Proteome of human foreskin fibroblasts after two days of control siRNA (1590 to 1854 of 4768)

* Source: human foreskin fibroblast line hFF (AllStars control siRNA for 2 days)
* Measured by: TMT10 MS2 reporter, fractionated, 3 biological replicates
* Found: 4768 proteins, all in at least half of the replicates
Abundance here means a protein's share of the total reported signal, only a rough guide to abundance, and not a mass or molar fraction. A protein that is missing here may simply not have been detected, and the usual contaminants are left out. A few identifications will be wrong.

Rank,Symbol,Accession,Description,Abundance (%)
1590,ACP1,P24666,Low molecular weight phosphotyrosine protein phosphatase,0.014
1591,TFAM,Q00059,"Transcription factor A, mitochondrial",0.014
1592,CDC5L,Q99459,Cell division cycle 5-like protein,0.014
1593,RPAP3,Q9H6T3,RNA polymerase II-associated protein 3,0.014
1594,NCLN,Q969V3,BOS complex subunit NCLN,0.014
1595,NRAS,P01111,GTPase NRas,0.014
1596,NEK9,Q8TD19,Serine/threonine-protein kinase Nek9,0.014
1597,COL5A1,P20908,Collagen alpha-1(V) chain,0.014
1598,STAU1,O95793,Double-stranded RNA-binding protein Staufen homolog 1,0.014
1599,PLCG1,P19174,"1-phosphatidylinositol 4,5-bisphosphate phosphodiesterase gamma-1",0.014
1600,ARF5,P84085,ADP-ribosylation factor 5,0.014
1601,PFAS,O15067,Phosphoribosylformylglycinamidine synthase,0.014
1602,STAM,Q92783,Signal transducing adapter molecule 1,0.014
1603,RFTN1,Q14699,Raftlin,0.014
1604,AKR1C1/AKR1C2,Q04828,Aldo-keto reductase family 1 member C1,0.014
1605,PIP4K2A,P48426,Phosphatidylinositol 5-phosphate 4-kinase type-2 alpha,0.014
1606,TMX2,Q9Y320,Thioredoxin-related transmembrane protein 2,0.014
1607,RPS27,P42677,Small ribosomal subunit protein eS27,0.014
1608,SCIN,Q9Y6U3,Scinderin,0.014
1609,RALB,P11234,Ras-related protein Ral-B,0.014
1610,PXDN,Q92626,Peroxidasin homolog,0.014
1611,NDRG1,Q92597,Protein NDRG1,0.014
1612,NUP85,Q9BW27,Nuclear pore complex protein Nup85,0.014
1613,GMPPB,Q9Y5P6,Mannose-1-phosphate guanylyltransferase catalytic subunit beta,0.014
1614,ALDH2,P05091,"Aldehyde dehydrogenase, mitochondrial",0.014
1615,RABGAP1,Q9Y3P9,Rab GTPase-activating protein 1,0.014
1616,HMGCL,P35914,"Hydroxymethylglutaryl-CoA lyase, mitochondrial",0.013
1617,CMPK1,P30085,UMP-CMP kinase,0.013
1618,GNB1,P62873,Guanine nucleotide-binding protein G(I)/G(S)/G(T) subunit beta-1,0.013
1619,POLD3,Q15054,DNA polymerase delta subunit 3,0.013
1620,ARPC1B,O15143,Actin-related protein 2/3 complex subunit 1B,0.013
1621,NUP50,Q9UKX7,Nuclear pore complex protein Nup50,0.013
1622,PAIP1,Q9H074,Polyadenylate-binding protein-interacting protein 1,0.013
1623,GORASP2,Q9H8Y8,Golgi reassembly-stacking protein 2,0.013
1624,LUM,P51884,Lumican,0.013
1625,SF1,Q15637,Splicing factor 1,0.013
1626,DHRS4,Q9BTZ2,Dehydrogenase/reductase SDR family member 4,0.013
1627,LTN1,O94822,E3 ubiquitin-protein ligase listerin,0.013
1628,TMED4,Q7Z7H5,Transmembrane emp24 domain-containing protein 4,0.013
1629,TIA1,P31483,Cytotoxic granule associated RNA binding protein TIA1,0.013
1630,POLR2A,P24928,DNA-directed RNA polymerase II subunit RPB1,0.013
1631,ACAP2,Q15057,"Arf-GAP with coiled-coil, ANK repeat and PH domain-containing protein 2",0.013
1632,PES1,O00541,Pescadillo homolog,0.013
1633,YTHDF2,Q9Y5A9,YTH domain-containing family protein 2,0.013
1634,ARFIP1,P53367,Arfaptin-1,0.013
1635,TCIRG1,Q13488,V-type proton ATPase 116 kDa subunit a 3,0.013
1636,GRPEL1,Q9HAV7,"GrpE protein homolog 1, mitochondrial",0.013
1637,RABEP1,Q15276,Rab GTPase-binding effector protein 1,0.013
1638,ELP1,O95163,Elongator complex protein 1,0.013
1639,SNX3,O60493,Sorting nexin-3,0.013
1640,CAVIN3,Q969G5,Caveolae-associated protein 3,0.013
1641,WASF2,Q9Y6W5,Actin-binding protein WASF2,0.013
1642,ASAP1,Q9ULH1,"Arf-GAP with SH3 domain, ANK repeat and PH domain-containing protein 1",0.013
1643,GNPDA1,P46926,Glucosamine-6-phosphate deaminase 1,0.013
1644,ACBD3,Q9H3P7,Golgi resident protein GCP60,0.013
1645,BLMH,Q13867,Bleomycin hydrolase,0.013
1646,NUP214,P35658,Nuclear pore complex protein Nup214,0.013
1647,MAGOHB,Q96A72,Protein mago nashi homolog 2,0.013
1648,UBE2H,P62256,Ubiquitin-conjugating enzyme E2 H,0.013
1649,RBM4,Q9BWF3,RNA-binding protein 4,0.013
1650,ACOX1,Q15067,Peroxisomal acyl-coenzyme A oxidase 1,0.013
1651,EDC4,Q6P2E9,Enhancer of mRNA-decapping protein 4,0.013
1652,LRRFIP2,Q9Y608,Leucine-rich repeat flightless-interacting protein 2,0.013
1653,AK3,Q9UIJ7,"GTP:AMP phosphotransferase AK3, mitochondrial",0.013
1654,COPG2,Q9UBF2,Coatomer subunit gamma-2,0.013
1655,CPNE1,Q99829,Copine-1,0.013
1656,GYS1,P13807,"Glycogen [starch] synthase, muscle",0.013
1657,PRPF4,O43172,U4/U6 small nuclear ribonucleoprotein Prp4,0.013
1658,EIF6,P56537,Eukaryotic translation initiation factor 6,0.013
1659,PTPN11,Q06124,Tyrosine-protein phosphatase non-receptor type 11,0.013
1660,MRPS27,Q92552,Small ribosomal subunit protein mS27,0.013
1661,CYC1,P08574,"Cytochrome c1, heme protein, mitochondrial",0.013
1662,TRIP6,Q15654,Thyroid receptor-interacting protein 6,0.013
1663,STRN,O43815,Striatin,0.013
1664,CHMP1B,Q7LBR1,Charged multivesicular body protein 1b,0.013
1665,CNBP,P62633,CCHC-type zinc finger nucleic acid binding protein,0.013
1666,TMEM109,Q9BVC6,Voltage-gated monoatomic cation channel TMEM109,0.013
1667,DIS3,Q9Y2L1,Exosome complex exonuclease RRP44,0.013
1668,LUZP1,Q86V48,Leucine zipper protein 1,0.013
1669,TUBGCP2,Q9BSJ2,Gamma-tubulin complex component 2,0.013
1670,EXOC5,O00471,Exocyst complex component 5,0.013
1671,SPCS3,P61009,Signal peptidase complex subunit 3,0.013
1672,SPCS2,Q15005,Signal peptidase complex subunit 2,0.013
1673,pk,D4Q8H0,Protein kinase,0.013
1674,HNRNPLL,Q8WVV9,Heterogeneous nuclear ribonucleoprotein L-like,0.013
1675,VPS52,Q8N1B4,Vacuolar protein sorting-associated protein 52 homolog,0.013
1676,DERA,Q9Y315,Deoxyribose-phosphate aldolase,0.013
1677,CD55,P08174,Complement decay-accelerating factor,0.013
1678,CSK,P41240,Tyrosine-protein kinase CSK,0.013
1679,ACAD9,Q9H845,"Complex I assembly factor ACAD9, mitochondrial",0.013
1680,MRPS7,Q9Y2R9,Small ribosomal subunit protein uS7m,0.013
1681,PPIL4,Q8WUA2,Peptidyl-prolyl cis-trans isomerase-like 4,0.013
1682,NECAP2,Q9NVZ3,Adaptin ear-binding coat-associated protein 2,0.013
1683,SRC,P12931,Proto-oncogene tyrosine-protein kinase Src,0.013
1684,SNX17,Q15036,Sorting nexin-17,0.013
1685,ADD3,Q9UEY8,Gamma-adducin,0.013
1686,STK10,O94804,Serine/threonine-protein kinase 10,0.013
1687,TSN,Q15631,Translin,0.013
1688,ATG3,Q9NT62,Ubiquitin-like-conjugating enzyme ATG3,0.013
1689,SNRPB2,P08579,U2 small nuclear ribonucleoprotein B'',0.013
1690,PPCS,Q9HAB8,Phosphopantothenate--cysteine ligase,0.013
1691,SULF1,Q8IWU6,Extracellular sulfatase Sulf-1,0.013
1692,MBOAT7,Q96N66,Membrane-bound acylglycerophosphatidylinositol O-acyltransferase MBOAT7,0.013
1693,PRKAA1,Q13131,5'-AMP-activated protein kinase catalytic subunit alpha-1,0.013
1694,SNTB2,Q13425,Beta-2-syntrophin,0.013
1695,CDK5RAP3,Q96JB5,CDK5 regulatory subunit-associated protein 3,0.013
1696,SFN,P31947,14-3-3 protein sigma,0.013
1697,FKBP2,P26885,Peptidyl-prolyl cis-trans isomerase FKBP2,0.013
1698,EPS15L1,Q9UBC2,Epidermal growth factor receptor substrate 15-like 1,0.013
1699,PTMS,P20962,Parathymosin,0.013
1700,STX12,Q86Y82,Syntaxin-12,0.013
1701,MIF,P14174,Macrophage migration inhibitory factor,0.012
1702,RPS26/RPS26P11,P62854,Small ribosomal subunit protein eS26,0.012
1703,NMD3,Q96D46,60S ribosomal export protein NMD3,0.012
1704,CD276,Q5ZPR3,CD276 antigen,0.012
1705,GGCT,O75223,Gamma-glutamylcyclotransferase,0.012
1706,GLIPR2,Q9H4G4,Golgi-associated plant pathogenesis-related protein 1,0.012
1707,NIBAN1,Q9BZQ8,Protein Niban 1,0.012
1708,CLUH,O75153,Clustered mitochondria protein homolog,0.012
1709,PUM3,Q15397,Pumilio homolog 3,0.012
1710,GNL1,P36915,Guanine nucleotide-binding protein-like 1,0.012
1711,RBM22,Q9NW64,Pre-mRNA-splicing factor RBM22,0.012
1712,RAB32,Q13637,Ras-related protein Rab-32,0.012
1713,MAP2K1,Q02750,Dual specificity mitogen-activated protein kinase kinase 1,0.012
1714,CD2AP,Q9Y5K6,CD2-associated protein,0.012
1715,NDUFA4,O00483,Cytochrome c oxidase subunit NDUFA4,0.012
1716,HAT1,O14929,Histone acetyltransferase type B catalytic subunit,0.012
1717,MYO18A,Q92614,Unconventional myosin-XVIIIa,0.012
1718,BTF3L4,Q96K17,Transcription factor BTF3 homolog 4,0.012
1719,PPIG,Q13427,Peptidyl-prolyl cis-trans isomerase G,0.012
1720,TCEA1,P23193,Transcription elongation factor A protein 1,0.012
1721,ABCF3,Q9NUQ8,ATP-binding cassette sub-family F member 3,0.012
1722,MMUT,P22033,"Methylmalonyl-CoA mutase, mitochondrial",0.012
1723,PEX14,O75381,Peroxisomal membrane protein PEX14,0.012
1724,NOC2L,Q9Y3T9,Nucleolar complex protein 2 homolog,0.012
1725,NUP37,Q8NFH4,Nucleoporin Nup37,0.012
1726,PSMD14,O00487,26S proteasome non-ATPase regulatory subunit 14,0.012
1727,ITGB3,P05106,Integrin beta-3,0.012
1728,TMED9,Q9BVK6,Transmembrane emp24 domain-containing protein 9,0.012
1729,FABP3,P05413,"Fatty acid-binding protein, heart",0.012
1730,ACAA1,P09110,"3-ketoacyl-CoA thiolase, peroxisomal",0.012
1731,TM9SF4,Q92544,Transmembrane 9 superfamily member 4,0.012
1732,UFD1,Q92890,Ubiquitin recognition factor in ER-associated degradation protein 1,0.012
1733,ADAM9,Q13443,Disintegrin and metalloproteinase domain-containing protein 9,0.012
1734,YAP1,P46937,Transcriptional coactivator YAP1,0.012
1735,UTP20,O75691,Small subunit processome component 20 homolog,0.012
1736,MICAL2,O94851,[F-actin]-monooxygenase MICAL2,0.012
1737,NDUFA5,Q16718,NADH dehydrogenase [ubiquinone] 1 alpha subcomplex subunit 5,0.012
1738,PPME1,Q9Y570,Protein phosphatase methylesterase 1,0.012
1739,RRAS2,P62070,Ras-related protein R-Ras2,0.012
1740,CCND1,P24385,G1/S-specific cyclin-D1,0.012
1741,QDPR,P09417,Dihydropteridine reductase,0.012
1742,SAR1A,Q9NR31,Small COPII coat GTPase SAR1A,0.012
1743,SNRPB/SNRPN,P14678,Small nuclear ribonucleoprotein-associated proteins B and B',0.012
1744,NIPSNAP2,O75323,Protein NipSnap homolog 2,0.012
1745,RRP1B,Q14684,Ribosomal RNA processing protein 1 homolog B,0.012
1746,SRRM1,Q8IYB3,Serine/arginine repetitive matrix protein 1,0.012
1747,PRKAG1,P54619,5'-AMP-activated protein kinase subunit gamma-1,0.012
1748,HMGCS1,Q01581,"Hydroxymethylglutaryl-CoA synthase, cytoplasmic",0.012
1749,DCPS,Q96C86,m7GpppX diphosphatase,0.012
1750,RASA3,Q14644,Ras GTPase-activating protein 3,0.012
1751,DCTD,P32321,Deoxycytidylate deaminase,0.012
1752,AIMP2,Q13155,Aminoacyl tRNA synthase complex-interacting multifunctional protein 2,0.012
1753,ASMTL,O95671,Probable bifunctional dTTP/UTP pyrophosphatase/methyltransferase protein,0.012
1754,RMDN3,Q96TC7,Regulator of microtubule dynamics protein 3,0.012
1755,ZFR,Q96KR1,Zinc finger RNA-binding protein,0.012
1756,CCDC93,Q567U6,Coiled-coil domain-containing protein 93,0.012
1757,TARDBP,Q13148,TAR DNA-binding protein 43,0.012
1758,NCBP1,Q09161,Nuclear cap-binding protein subunit 1,0.012
1759,ATP6V1H,Q9UI12,V-type proton ATPase subunit H,0.012
1760,U2AF1,Q01081,Splicing factor U2AF 35 kDa subunit,0.012
1761,ZNF638,Q14966,Zinc finger protein 638,0.012
1762,POLDIP3,Q9BY77,Polymerase delta-interacting protein 3,0.012
1763,ZC3H14,Q6PJT7,Zinc finger CCCH domain-containing protein 14,0.012
1764,NCAPH,Q15003,Condensin complex subunit 2,0.012
1765,RCN2,Q14257,Reticulocalbin-2,0.012
1766,GNA13,Q14344,Guanine nucleotide-binding protein subunit alpha-13,0.012
1767,WBP11,Q9Y2W2,WW domain-binding protein 11,0.012
1768,RRAS,P10301,Ras-related protein R-Ras,0.012
1769,RACGAP1,Q9H0H5,Rac GTPase-activating protein 1,0.012
1770,HTATSF1,O43719,17S U2 SnRNP complex component HTATSF1,0.012
1771,DHRS7,Q9Y394,Dehydrogenase/reductase SDR family member 7,0.012
1772,RPA2,P15927,Replication protein A 32 kDa subunit,0.012
1773,SOAT1,P35610,Sterol O-acyltransferase 1,0.012
1774,CRAT,P43155,Carnitine O-acetyltransferase,0.011
1775,TMSB10,P63313,Thymosin beta-10,0.011
1776,LACTB,P83111,"Serine beta-lactamase-like protein LACTB, mitochondrial",0.011
1777,CHMP2A,O43633,Charged multivesicular body protein 2a,0.011
1778,MRPL44,Q9H9J2,Large ribosomal subunit protein mL44,0.011
1779,EIF4E,P06730,Eukaryotic translation initiation factor 4E,0.011
1780,SAP18,O00422,Histone deacetylase complex subunit SAP18,0.011
1781,GCLM,P48507,Glutamate--cysteine ligase regulatory subunit,0.011
1782,TOLLIP,Q9H0E2,Toll-interacting protein,0.011
1783,NUDT21,O43809,Cleavage and polyadenylation specificity factor subunit 5,0.011
1784,CDC16,Q13042,Cell division cycle protein 16 homolog,0.011
1785,PDCD6,O75340,Programmed cell death protein 6,0.011
1786,CLPTM1,O96005,Putative lipid scramblase CLPTM1,0.011
1787,TAF15,Q92804,TATA-binding protein-associated factor 2N,0.011
1788,HDGFL2,Q7Z4V5,Hepatoma-derived growth factor-related protein 2,0.011
1789,ECI1,P42126,"Enoyl-CoA delta isomerase 1, mitochondrial",0.011
1790,FYCO1,Q9BQS8,FYVE and coiled-coil domain-containing protein 1,0.011
1791,PMPCA,Q10713,Mitochondrial-processing peptidase subunit alpha,0.011
1792,PMPCB,O75439,Mitochondrial-processing peptidase subunit beta,0.011
1793,TACC1,O75410,Transforming acidic coiled-coil-containing protein 1,0.011
1794,TRIP11,Q15643,Thyroid receptor-interacting protein 11,0.011
1795,NXF1,Q9UBU9,Nuclear RNA export factor 1,0.011
1796,CCDC6,Q16204,Coiled-coil domain-containing protein 6,0.011
1797,NDUFB3,O43676,NADH dehydrogenase [ubiquinone] 1 beta subcomplex subunit 3,0.011
1798,ECHDC1,Q9NTX5,Ethylmalonyl-CoA decarboxylase,0.011
1799,PCNP,Q8WW12,PEST proteolytic signal-containing nuclear protein,0.011
1800,MAPRE3,Q9UPY8,Microtubule-associated protein RP/EB family member 3,0.011
1801,DHCR24,Q15392,Delta(24)-sterol reductase,0.011
1802,IDE,P14735,Insulin-degrading enzyme,0.011
1803,HIBCH,Q6NVY1,"3-hydroxyisobutyryl-CoA hydrolase, mitochondrial",0.011
1804,VPS4B,O75351,Vacuolar protein sorting-associated protein 4B,0.011
1805,EXOC7,Q9UPT5,Exocyst complex component 7,0.011
1806,RAB13,P51153,Ras-related protein Rab-13,0.011
1807,RAB35,Q15286,Ras-related protein Rab-35,0.011
1808,CD47,Q08722,Leukocyte surface antigen CD47,0.011
1809,NCAPG,Q9BPX3,Condensin complex subunit 3,0.011
1810,RAP2B,P61225,Ras-related protein Rap-2b,0.011
1811,ATP6AP1,Q15904,V-type proton ATPase subunit S1,0.011
1812,CPSF3,Q9UKF6,Cleavage and polyadenylation specificity factor subunit 3,0.011
1813,TIMM44,O43615,Mitochondrial import inner membrane translocase subunit TIM44,0.011
1814,ANP32E,Q9BTT0,Acidic leucine-rich nuclear phosphoprotein 32 family member E,0.011
1815,TBRG4,Q969Z0,FAST kinase domain-containing protein 4,0.011
1816,EMD,P50402,Emerin,0.011
1817,COPS7A,Q9UBW8,COP9 signalosome complex subunit 7a,0.011
1818,ZPR1,O75312,Zinc finger protein ZPR1,0.011
1819,PLBD2,Q8NHP8,Putative phospholipase B-like 2,0.011
1820,SNRPA,P09012,U1 small nuclear ribonucleoprotein A,0.011
1821,PKN2,Q16513,Serine/threonine-protein kinase N2,0.011
1822,TAX1BP3,O14907,Tax1-binding protein 3,0.011
1823,SLAIN2,Q9P270,SLAIN motif-containing protein 2,0.011
1824,RAB22A,Q9UL26,Ras-related protein Rab-22A,0.011
1825,SLC25A12,O75746,"Electrogenic aspartate/glutamate antiporter SLC25A12, mitochondrial",0.011
1826,UBE2D3,P61077,Ubiquitin-conjugating enzyme E2 D3,0.011
1827,MRPL49,Q13405,Large ribosomal subunit protein mL49,0.011
1828,RFC4,P35249,Replication factor C subunit 4,0.011
1829,H2AC14/H2AC12/H2AC6/…,Q99878,Histone H2A type 1-J,0.011
1830,EIF2B3,Q9NR50,Translation initiation factor eIF2B subunit gamma,0.011
1831,GTF2F2,P13984,General transcription factor IIF subunit 2,0.011
1832,BPNT2,Q9NX62,"Golgi-resident adenosine 3',5'-bisphosphate 3'-phosphatase",0.011
1833,EPS8,Q12929,Epidermal growth factor receptor kinase substrate 8,0.011
1834,PACS1,Q6VY07,Phosphofurin acidic cluster sorting protein 1,0.011
1835,CD248,Q9HCU0,Endosialin,0.011
1836,KRR1,Q13601,KRR1 small subunit processome component homolog,0.011
1837,SMCHD1,A6NHR9,Structural maintenance of chromosomes flexible hinge domain-containing protein 1,0.011
1838,BROX,Q5VW32,BRO1 domain-containing protein BROX,0.011
1839,S100A16,Q96FQ6,Protein S100-A16,0.011
1840,ATP5MK,Q96IX5,"ATP synthase F(0) complex subunit k, mitochondrial",0.011
1841,KPNA4,O00629,Importin subunit alpha-3,0.011
1842,EML2,O95834,Echinoderm microtubule-associated protein-like 2,0.011
1843,WNK1,Q9H4A3,Serine/threonine-protein kinase WNK1,0.011
1844,IDI1,Q13907,Isopentenyl-diphosphate Delta-isomerase 1,0.011
1845,ARFGEF1,Q9Y6D6,Brefeldin A-inhibited guanine nucleotide-exchange protein 1,0.011
1846,ALDH1B1,P30837,"Aldehyde dehydrogenase X, mitochondrial",0.011
1847,NRBP1,Q9UHY1,Nuclear receptor-binding protein,0.011
1848,CLPX,O76031,"ATP-dependent clpX-like chaperone, mitochondrial",0.011
1849,OSBPL3,Q9H4L5,Oxysterol-binding protein-related protein 3,0.011
1850,NUFIP2,Q7Z417,FMR1-interacting protein NUFIP2,0.011
1851,BIN1,O00499,Myc box-dependent-interacting protein 1,0.011
1852,TMBIM1,Q969X1,Protein lifeguard 3,0.011
1853,PML,P29590,Protein PML,0.011
1854,SSR1,P43307,Translocon-associated protein subunit alpha,0.011